## SAOUHSC_02382, DUF393 domain-containing protein, Staphylococcus aureus

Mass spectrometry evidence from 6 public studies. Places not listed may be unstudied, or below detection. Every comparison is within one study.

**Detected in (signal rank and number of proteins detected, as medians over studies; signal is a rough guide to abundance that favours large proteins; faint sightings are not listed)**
  cultured cells | #710 of 1400 (3 studies, 640 to 810)

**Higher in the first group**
  ciprofloxacin-resistant Staphylococcus aureus (strain NCTC 8325 background) | A549 cell infection environment vs TSB medium | 2.6-fold (n=3)
  ciprofloxacin-sensitive Staphylococcus aureus (strain NCTC 8325 background) | A549 cell infection environment vs TSB medium | 2.2-fold (n=3)
  Staphylococcus aureus NCTC 8325 cultures in exponential growth phase | 0.39 µM I16 vs DMSO, exponential phase | 1.8-fold (n=3)
  Staphylococcus aureus NCTC 8325 cultures in exponential growth phase | 3.13 µM I16 vs DMSO, exponential phase | 2.8-fold (n=3)
  Staphylococcus aureus NCTC 8325 cultures in stationary growth phase | 3.13 µM I16 vs DMSO, stationary phase | 2-fold (n=3)

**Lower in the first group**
  ciprofloxacin-resistant Staphylococcus aureus (strain NCTC 8325 background) vs ciprofloxacin-sensitive Staphylococcus aureus (strain NCTC 8325 background) | ciprofloxacin-resistant vs ciprofloxacin-sensitive strain, both in TSB medium | 1.5-fold (n=3)
  Staphylococcus aureus USA300 JE2 strains grown in Mueller-Hinton broth | monensin-resistant mutant 2 vs susceptible parent strain | 1.6-fold (n=2)
  Staphylococcus aureus USA300 JE2 strains grown in Mueller-Hinton broth | monensin-resistant mutant 4 vs susceptible parent strain | 1.4-fold (n=2)

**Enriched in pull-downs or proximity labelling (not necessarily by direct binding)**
  streptavidin pull-downs of desthiobiotin-clicked proteins from Staphylococcus aureus NCTC 8325 cells | MpPPyneOX probe pull-down vs DMSO control pull-down | 6.7-fold (n=3)
  streptavidin pull-downs of desthiobiotin-clicked proteins from Staphylococcus aureus NCTC 8325 cells | iBynePOX probe pull-down vs DMSO control pull-down | 2.1-fold (n=3)